PAB1-binding protein 1 (PBP1) in Trypanosoma brucei

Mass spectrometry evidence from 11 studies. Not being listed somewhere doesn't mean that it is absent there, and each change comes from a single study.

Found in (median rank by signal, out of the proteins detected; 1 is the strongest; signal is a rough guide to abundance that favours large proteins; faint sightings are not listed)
bloodstream form  no. 330 of 3900 (1 study)
cultured cells  no. 560 of 3500 (7 studies, 420 to 770)
bloodstream-form parasites (Trypanosoma brucei brucei with Mus musculus)  no. 1300 of 5300 (1 study)

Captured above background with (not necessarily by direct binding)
streptavidin pull-downs of biotinylated proteins from Trypanosoma brucei bloodstream-form cells; PABP1-TurboID pull-down vs untagged wild-type control: quantified only in PABP1 bait (n=3)
anti-tag immunoprecipitates from sonicated digitonin-enriched organelles of Trypanosoma brucei procyclic cells; KAP68 pull-down vs wild-type control pull-down: 2.5x (n=4, technical repeats)